== VIT_13s0073g00120 40S ribosomal protein S17, Vitis vinifera [A5BHY1] ==

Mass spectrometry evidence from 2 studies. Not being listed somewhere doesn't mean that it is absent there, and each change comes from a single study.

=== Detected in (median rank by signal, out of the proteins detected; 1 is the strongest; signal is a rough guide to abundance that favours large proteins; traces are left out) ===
leaf petiole — rank 200 of 3900 (1 study)
leaf petiole (Vitis vinifera with Grapevine red blotch virus) — rank 210 of 4000 (1 study)
berry skin (Vitis vinifera with Vitis berlandieri with Vitis riparia) — rank 340 of 1000 (1 study)
berry skin — rank 450 of 1000 (1 study)
young leaf (Vitis vinifera with Grapevine red blotch virus) — rank 850 of 2400 (1 study)
leaf (Vitis vinifera with Grapevine red blotch virus) — rank 950 of 3000 (1 study)
berry skin (Vitis vinifera with Vitis labrusca) — rank 500 of 820 (1 study)
leaf — rank 950 of 2900 (1 study)
young leaf — rank 880 of 2400 (1 study)